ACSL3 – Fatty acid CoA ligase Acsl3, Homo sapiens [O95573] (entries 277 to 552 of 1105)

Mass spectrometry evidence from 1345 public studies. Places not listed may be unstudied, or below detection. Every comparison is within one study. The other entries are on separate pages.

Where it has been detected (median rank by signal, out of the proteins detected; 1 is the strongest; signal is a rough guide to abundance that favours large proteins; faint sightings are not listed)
SK-BR-3 cells [#900 of 5600 (3 studies, 330 to 1600)]
HT-1080 cells [#860 of 5000 (5 studies, 470 to 940)]
MRC-5 cells (Homo sapiens with Simian adenovirus Y25 with Severe acute respiratory syndrome coronavirus 2) [#930 of 5900 (1 study)]
HPNE cells [#850 of 4900 (1 study)]
NCH82 cells [#620 of 2600 (1 study)]
iPSC-derived neurons [#990 of 6800 (6 studies, 460 to 1600)]
BLM cells [#1100 of 7700 (1 study)]
SW480 and SW620 cells [#740 of 3700 (1 study)]
neuroepithelial stem cells [#690 of 3200 (1 study)]
microglia [#1000 of 7200 (1 study)]
T-REx-293 cells [#1000 of 7100 (2 studies, 890 to 1200)]
patient-derived tumoroids [#1000 of 6600 (1 study)]
induced neurons [#940 of 5900 (5 studies, 820 to 2000)]
Huh7 cells (Homo sapiens with Poliovirus) [#520 of 1800 (1 study)]
CD4+ T cells [#1100 of 7700 (2 studies, 910 to 1200)]
monocyte-derived mature dendritic cells [#760 of 3900 (1 study)]
NT2 cells [#960 of 6100 (2 studies, 920 to 1000)]
A549-ACE2 cells (Homo sapiens with Severe acute respiratory syndrome-related coronavirus) [#930 of 5700 (1 study)]
TT cells [#1100 of 8100 (1 study)]
iPSC-derived astrocytes [#1000 of 6800 (4 studies, 840 to 2300)]
HEK293T cells (Homo sapiens with Severe acute respiratory syndrome coronavirus 2) [#890 of 5200 (1 study)]
neural stem cells [#1100 of 8400 (2 studies, 1000 to 1200)]
mature monocyte-derived dendritic cells (Homo sapiens with human herpesvirus 2) [#760 of 3800 (1 study)]
HMy2.C1R cells [#1100 of 7700 (1 study)]
meibomian gland carcinoma cells [#760 of 3800 (1 study)]
iPS cells [#720 of 3400 (5 studies, 600 to 1200)]
OE33 cells [#840 of 4600 (2 studies, 810 to 870)]
H460 cells [#860 of 4800 (2 studies, 760 to 960)]
H226 cells [#700 of 3100 (1 study)]
SNU-C5 cells [#1100 of 8000 (1 study)]
Patu-T cells [#660 of 2800 (1 study)]
AsPC-1 cells [#800 of 4000 (3 studies, 430 to 1100)]
A-498 cells [#930 of 5300 (2 studies, 920 to 940)]
colon organoids [#940 of 5400 (2 studies, 610 to 1300)]
SF188 cells [#670 of 2800 (1 study)]
H1688 cells [#600 of 2200 (1 study)]
CFPAC-1 cells [#600 of 2200 (2 studies, 400 to 800)]
low-grade serous ovarian carcinoma cell lines [#960 of 5500 (1 study)]
dermal microvascular endothelial cells [#1100 of 6700 (2 studies, 760 to 1400)]
C-28/I2 cells [#800 of 3800 (1 study)]
iPSC-derived microglia [#900 of 4800 (4 studies, 730 to 1300)]
thoracic aorta [#1100 of 6800 (1 study)]
MD55A3 cells [#1200 of 7700 (1 study)]
stem cell-derived cerebral organoids [#980 of 5600 (1 study)]
A2780 cells [#1100 of 7300 (3 studies, 58 to 1400)]
2102Ep cells [#750 of 3200 (1 study)]
THP-1 macrophages (Homo sapiens with Vaccinia virus) [#1100 of 7200 (1 study)]
NCI-H2030 cells [#990 of 5600 (2 studies, 930 to 1100)]
AC16 cells (Homo sapiens with Severe acute respiratory syndrome coronavirus 2) [#880 of 4400 (1 study)]
cancer cell lines [#1100 of 6900 (2 studies, 990 to 1200)]
induced hepatocytes [#1000 of 5900 (1 study)]
bone marrow mesenchymal stem cells [#990 of 5500 (2 studies, 940 to 1100)]
K562 cells [#1000 of 5900 (23 studies, middle half 810 to 1400)]
HFE cells [#550 of 1700 (1 study)]
monocyte-derived mature dendritic cells (Homo sapiens with Human alphaherpesvirus 2) [#840 of 3900 (1 study)]
SU-DIPGXIII cells [#690 of 2600 (1 study)]
trophectoderm stem cells [#740 of 3000 (1 study)]
skin fibroblasts [#860 of 4100 (9 studies, middle half 560 to 1400)]
HPAF-II cells [#700 of 2700 (3 studies, 630 to 820)]
MEL202 R625G-DEG cells [#1200 of 7900 (1 study)]
liver spheroids [#830 of 3700 (2 studies, 770 to 890)]
monocyte-derived mature dendritic cells (Homo sapiens with Human alphaherpesvirus 1) [#850 of 3900 (1 study)]
DAOY cells [#1100 of 5900 (2 studies)]
myoblasts [#710 of 2700 (2 studies, 700 to 720)]
HPDE cells [#690 of 2500 (1 study)]
PNT1A cells [#1000 of 5300 (1 study)]
Panc 10.05 cells [#1000 of 5500 (1 study)]
MIA PaCa-2 cells [#990 of 5200 (12 studies, middle half 740 to 1300)]
U2OS cells [#960 of 4800 (20 studies, middle half 700 to 1200)]
ACHN cells [#810 of 3400 (1 study)]
blood [#810 of 3400 (1 study)]
lentoid bodies [#1300 of 8700 (1 study)]
cortical neurons [#650 of 2200 (1 study)]
cancer-associated fibroblasts [#1100 of 6700 (2 studies, 1000 to 1200)]
renal proximal tubular epithelial cells [#1200 of 7500 (1 study)]
hCMEC/D3 cells [#1000 of 5500 (2 studies, 830 to 1200)]
articular chondrocytes [#1200 of 7200 (1 study)]
SNU-387 cells [#1100 of 6300 (2 studies, 910 to 1300)]
sperm [#810 of 3300 (8 studies, middle half 780 to 960)]
NB4 cells [#990 of 4900 (2 studies, 640 to 1300)]
SK-N-BE(2) cells [#1100 of 6600 (2 studies, 710 to 1600)]
3D bone model [#830 of 3300 (1 study)]
OMM2.5 cells [#830 of 3400 (1 study)]
OE19 cells [#820 of 3200 (1 study)]
mesenchymal stem cells [#1000 of 4800 (4 studies, 460 to 1100)]
amnion [#660 of 2100 (1 study)]
TIG-3 cells [#1200 of 6700 (1 study)]
HaCaT cells [#720 of 2500 (9 studies, middle half 610 to 1100)]
MRC-5 cells [#990 of 4700 (2 studies, 850 to 1100)]
Expi293F cells [#850 of 3400 (1 study)]
neurons [#1100 of 5800 (1 study)]
double-positive cells [#1100 of 5800 (1 study)]
A431 cells [#1300 of 7900 (3 studies, 1100 to 1600)]
myotubes [#740 of 2500 (3 studies, 320 to 1600)]
NCI-H1975 cells [#1100 of 5500 (2 studies, 780 to 1400)]
SGBS preadipocytes [#750 of 2600 (1 study)]
LS174T cells [#1000 of 4700 (2 studies, 740 to 1300)]
pancreatic neuroendocrine neoplasm [#1200 of 7000 (1 study)]
A549-ACE2 cells [#1100 of 5700 (3 studies, 940 to 1200)]
U1 cells (Homo sapiens with Human immunodeficiency virus 1) [#1200 of 6400 (1 study)]
cultured adipocytes [#1100 of 6000 (1 study)]
JeKo-1 cells [#1100 of 5500 (1 study)]
HEK293 cells [#1100 of 5700 (48 studies, middle half 880 to 1400)]
glioblastoma cells [#1100 of 5000 (6 studies, 560 to 2800)]
CHME3 cells [#920 of 3800 (1 study)]
macrophages [#900 of 3600 (2 studies, 810 to 990)]
SH-SY5Y cells [#1300 of 7300 (14 studies, middle half 1100 to 1800)]
lung microvascular endothelial cells [#1000 of 4600 (1 study)]
renal proximal tubular epithelial cells (Homo sapiens with BK polyomavirus) [#1300 of 7500 (1 study)]
intermediate monocytes [#970 of 4100 (1 study)]
KM12 cells [#1100 of 5500 (2 studies, 810 to 1400)]
iPSC-derived macrophages [#1000 of 4500 (4 studies, 870 to 1200)]
pancreatic tumor [#1300 of 7600 (3 studies, 1100 to 2400)]
BT-474 cells [#1200 of 6100 (3 studies, 420 to 4000)]
astrocytes [#960 of 4000 (3 studies, 280 to 1000)]
A549-ACE2 cells (Homo sapiens with Severe acute respiratory syndrome coronavirus 2) [#1200 of 5700 (3 studies, 970 to 1300)]
synovial fibroblasts [#1200 of 6000 (1 study)]
MDA-MB-415 cells [#970 of 4000 (1 study)]
internal thoracic artery endothelial cells [#840 of 3000 (1 study)]
liver endothelial cells [#1400 of 8400 (1 study)]
MO3.13 cells [#630 of 1700 (3 studies, 170 to 650)]
prostate tumor xenograft [#600 of 1500 (1 study)]
luminal progenitor cells [#1200 of 5800 (1 study)]
iPSC-derived dopaminergic neurons [#1400 of 8800 (1 study)]
iPSC-derived midbrain dopaminergic neurons [#1300 of 6800 (2 studies, 1100 to 1400)]
GSC456 glioblastoma stem cells [#1300 of 7000 (1 study)]
1411H cells [#720 of 2100 (1 study)]
HUVEC [#1200 of 6000 (7 studies, 330 to 1800)]
C3A cells [#930 of 3400 (1 study)]
olfactory neuroepithelial cells [#860 of 2900 (1 study)]
foreskin fibroblasts [#1100 of 5100 (2 studies, 670 to 1600)]
blood outgrowth endothelial cells [#1400 of 8300 (1 study)]
NCI-H838 cells [#890 of 3100 (1 study)]
iPSC-derived podocytes [#930 of 3400 (1 study)]
Ewing sarcoma xenograft tumors (Homo sapiens with Mus musculus) [#1200 of 5600 (1 study)]
OKF6/TERT1 cells [#1000 of 4100 (1 study)]
BE(2)-C cells [#1200 of 5400 (2 studies, 1000 to 1300)]
HEK293T cells [#1200 of 5300 (46 studies, middle half 930 to 1500)]
aortic endothelial cells [#1300 of 6100 (2 studies, 780 to 1700)]
dermal lymphatic endothelial cells [#1100 of 4600 (1 study)]
Tig120 fibroblasts [#950 of 3500 (1 study)]
iPSC-derived neuronal cells [#1400 of 7600 (1 study)]
MCF7-TR cells [#910 of 3100 (1 study)]
MDA-MB-231 cells [#1100 of 4600 (36 studies, middle half 470 to 1300)]
hippocampal graft (Homo sapiens with Mus musculus) [#1400 of 7600 (1 study)]
Panc-1 cells [#1300 of 5900 (6 studies, 440 to 1500)]
peripheral blood leukemia cells [#1200 of 5600 (3 studies, 1200 to 1300)]
U251 cells [#1200 of 5400 (3 studies)]
2-cell embryo [#1300 of 6100 (1 study)]
HFF-1 cells [#1100 of 4700 (4 studies, 720 to 1400)]
RPMI-8226 cells [#1300 of 6200 (2 studies, 1000 to 1600)]
HAP1 cells [#1400 of 7100 (11 studies, middle half 1200 to 1800)]
adrenal gland [#1300 of 6300 (3 studies, 1100 to 2400)]
LUHMES cells [#1100 of 4700 (2 studies, 850 to 1400)]
monocyte-derived macrophages [#1100 of 4300 (9 studies, middle half 840 to 1200)]
RMG-1 cells [#840 of 2500 (1 study)]
occipital cortex [#1000 of 3800 (1 study)]
THP-1 macrophages [#1200 of 4800 (8 studies, middle half 1000 to 1200)]
SW480 cells [#1400 of 6700 (8 studies, middle half 1200 to 2200)]
iPSC-derived cardiomyocytes [#1300 of 6000 (7 studies, 940 to 1900)]
RC-K8 cells [#1500 of 7800 (1 study)]
HEL92.1.7 cells [#1300 of 5800 (1 study)]
esophagus [#1100 of 4600 (4 studies, 640 to 1700)]
ovarian clear cell carcinoma cells [#1300 of 6100 (1 study)]
EA.hy926 cells [#1500 of 7900 (2 studies, 740 to 2300)]
mature monocyte-derived dendritic cells (Homo sapiens with human herpesvirus 1) [#1000 of 3800 (1 study)]
breast [#1300 of 5900 (3 studies, 930 to 2200)]
midbrain organoids [#1100 of 4400 (2 studies, 820 to 1400)]
THP-1 cells [#1200 of 4800 (16 studies, middle half 1000 to 1400)]
bone marrow mesenchymal stromal cells [#1200 of 4800 (2 studies, 840 to 1500)]
SET-2 cells [#1300 of 5900 (1 study)]
MCF7 and T47D cells [#1500 of 7400 (1 study)]
umbilical vein endothelial cells [#1100 of 4100 (6 studies, 550 to 1800)]
SK-N-SH cells (Homo sapiens with Severe acute respiratory syndrome coronavirus 2) [#1200 of 4600 (1 study)]
RKO cells [#1200 of 5200 (9 studies, middle half 1000 to 1400)]
DLD-1 cells [#1100 of 4200 (8 studies, middle half 1000 to 1300)]
neuroblastoma cells [#1100 of 3800 (1 study)]
sputum [#740 of 1800 (1 study)]
HPB-ALL cells [#990 of 3200 (1 study)]
T47D cells [#1200 of 4700 (6 studies, 570 to 2000)]
KBM-7 cells [#1500 of 7500 (1 study)]
heart left ventricle [#1100 of 4300 (4 studies, 820 to 1900)]
cytotrophoblast progenitor cells [#940 of 2900 (1 study)]
HEK293 Flp-In cells [#1600 of 8400 (1 study)]
LM2 cells [#1500 of 7400 (1 study)]
NLF cells [#1000 of 3600 (1 study)]
LPS141 cells [#1400 of 6600 (1 study)]
BJ fibroblasts [#880 of 2500 (1 study)]
Hs 766T cells [#860 of 2400 (2 studies, 600 to 1100)]
type 2 skeletal muscle fibers [#770 of 1900 (1 study)]
HL-60 cells [#1300 of 5400 (5 studies, 750 to 1600)]
iPSC-derived myoblasts [#1300 of 5700 (1 study)]
JSQ-3 cells [#1000 of 3300 (1 study)]
HaCaT cells (Homo sapiens with Human alphaherpesvirus 1) [#1400 of 5800 (1 study)]
lung endothelial cells [#1600 of 8500 (1 study)]
prefrontal cortex [#1700 of 8500 (1 study)]
skeletal muscle [#910 of 2600 (12 studies, middle half 750 to 980)]
cortical organoids [#1200 of 4900 (4 studies, 970 to 1600)]
kidney endothelial cells [#1700 of 8500 (1 study)]
metastatic pancreatic ductal adenocarcinoma tumor [#1500 of 7000 (1 study)]
Caki-1 cells [#950 of 2800 (2 studies, 820 to 1100)]
nasal epithelium ALI culture (Homo sapiens with Severe acute respiratory syndrome coronavirus 2) [#1200 of 4300 (1 study)]
white matter [#1300 of 5200 (2 studies, 660 to 2000)]
Capan-2 cells [#890 of 2400 (3 studies, 750 to 1000)]
cardiac fibroblasts [#1000 of 3200 (2 studies, 910 to 1100)]
SQ20B cells [#1000 of 3200 (1 study)]
telencephalic organoids [#1400 of 5900 (1 study)]
iPSC-derived midbrain progenitor cells [#1500 of 6700 (1 study)]
MV4-11 cells [#1500 of 6300 (6 studies, 1100 to 1800)]
skin-derived mast cells [#1200 of 4100 (1 study)]
HCC38 cells [#570 of 960 (1 study)]
bile duct [#1300 of 4600 (1 study)]
germinal vesicle oocytes [#1400 of 6000 (1 study)]
amniotic fluid cells [#960 of 2700 (1 study)]
cerebral cortex [#1400 of 5500 (5 studies, 990 to 1800)]
granulosa cells [#1200 of 4000 (4 studies, 700 to 2000)]
MOLM-13 cells [#1400 of 5800 (3 studies, 1200 to 1600)]
brain [#1300 of 4900 (4 studies, 820 to 1400)]
IMR-90 cells [#1600 of 7500 (1 study)]
ECRF24 cells [#1100 of 3300 (1 study)]
liver metastasis [#1600 of 7000 (1 study)]
PEER cells [#1100 of 3400 (1 study)]
soleus muscle [#1300 of 4700 (2 studies, 1200 to 1400)]
diffuse intrinsic pontine glioma cells [#970 of 2600 (1 study)]
temporal cortex [#1300 of 4800 (2 studies, 1100 to 1500)]
cardiac endothelial cells [#1700 of 8400 (1 study)]
iPSC-derived cardiomyocyte differentiation culture [#1300 of 4400 (1 study)]
DU145 cells [#1500 of 6200 (2 studies, 1200 to 1800)]
H9 embryonic stem cells [#1300 of 4600 (1 study)]
nasal epithelium ALI culture [#1300 of 4300 (1 study)]
temporal lobe [#1200 of 3800 (1 study)]
colon cancer cells [#1500 of 6100 (1 study)]
patient-derived glioblastoma cells [#1200 of 4100 (1 study)]
LGG275 astrocytoma cells [#1400 of 5300 (1 study)]
KARPAS-45 cells [#1100 of 3400 (1 study)]
peripheral blood mononuclear cells [#1500 of 6100 (4 studies, 570 to 4300)]
muscle-tendon tissue [#1100 of 3000 (1 study)]
KMS-34 cells [#1300 of 4700 (1 study)]
HFF-1 cells (Homo sapiens with Monkeypox virus) [#1100 of 3000 (1 study)]
ovarian tumor [#1700 of 7300 (3 studies, 1600 to 2400)]
CCRF-CEM cells [#1200 of 3600 (1 study)]
ML-2 cells [#1500 of 5800 (1 study)]
peripheral blood AML blasts [#1500 of 5500 (1 study)]
ARPE-19 cells [#1600 of 6600 (2 studies, 1400 to 1800)]
brain endothelial cells [#1800 of 8500 (1 study)]
SEM cells [#1800 of 8100 (1 study)]
pleura [#1500 of 5500 (1 study)]
skin tumor [#1600 of 6500 (1 study)]
T-ALL cells [#1400 of 4800 (2 studies, 1300 to 1500)]
type 1 skeletal muscle fibers [#860 of 1900 (1 study)]
LNCaP AI cells [#1600 of 6700 (1 study)]
blastocyst [#1500 of 5800 (1 study)]
dermal fibroblasts [#1500 of 5300 (10 studies, middle half 840 to 1500)]
colon goblet cells [#1600 of 6800 (1 study)]
infected red blood cells (Plasmodium falciparum with Homo sapiens) [#880 of 1900 (1 study)]
NCM460 cells [#740 of 1300 (1 study)]
lung tumor [#1400 of 4700 (5 studies, 760 to 2000)]
HEK293A cells [#1300 of 4400 (1 study)]
P12-ICHIKAWA cells [#1200 of 3300 (1 study)]
coronary artery endothelial cells [#1300 of 3900 (4 studies, 1100 to 2700)]
LOUCY cells [#1200 of 3600 (1 study)]
H1944 cells [#1100 of 2700 (1 study)]
KG-1 cells [#1600 of 6000 (1 study)]
nasal mucosa [#1300 of 4000 (1 study)]
differentiated neurons [#1200 of 3200 (1 study)]
22Rv1 cells [#1500 of 5100 (8 studies, middle half 1000 to 2100)]
CD8+ CAR-T cells [#1700 of 6400 (1 study)]
CD4+ CAR-T cells [#1500 of 5100 (1 study)]
vertebra [#1600 of 5700 (1 study)]
neural progenitor cells [#1700 of 6500 (4 studies, 950 to 2300)]
HEL cells [#1600 of 5500 (1 study)]
143B cells [#1400 of 4500 (1 study)]
ChiPS4 cells [#1300 of 3900 (1 study)]
786-O cells [#920 of 1900 (2 studies, 820 to 1000)]
EBC-1 cells [#1800 of 7100 (1 study)]
Jurkat cells [#1700 of 6500 (14 studies, middle half 1300 to 2100)]